**Canis lupus DGAT1, O-acyltransferase**

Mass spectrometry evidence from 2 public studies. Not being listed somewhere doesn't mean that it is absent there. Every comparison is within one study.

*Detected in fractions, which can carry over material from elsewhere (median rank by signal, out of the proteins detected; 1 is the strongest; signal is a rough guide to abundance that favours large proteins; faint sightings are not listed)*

• jejunum, mucus [no. 560 of 3500 (1 study)]
• duodenum, mucus [no. 570 of 3300 (1 study)]
• ileum, mucus [no. 620 of 3100 (1 study)]
• proximal colon, mucus [no. 810 of 3200 (1 study)]
• cecum, mucus [no. 750 of 2700 (1 study)]
• distal colon, mucus [no. 980 of 3600 (1 study)]

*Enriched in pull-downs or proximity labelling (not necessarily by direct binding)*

• claudin 1 pull-down vs GFP alone [anti-GFP pull-downs from MDCK-C7 cells expressing tagged human claudins or GFP]: 3.4× (n=4)
• claudin 10b pull-down vs GFP alone [anti-GFP pull-downs from MDCK-C7 cells expressing tagged human claudins or GFP]: 2.2× (n=4)
• claudin 14 pull-down vs GFP alone [anti-GFP pull-downs from MDCK-C7 cells expressing tagged human claudins or GFP]: 3.9× (n=4)
• claudin 15 pull-down vs GFP alone [anti-GFP pull-downs from MDCK-C7 cells expressing tagged human claudins or GFP]: 5.2× (n=4); this study has 6 more such comparisons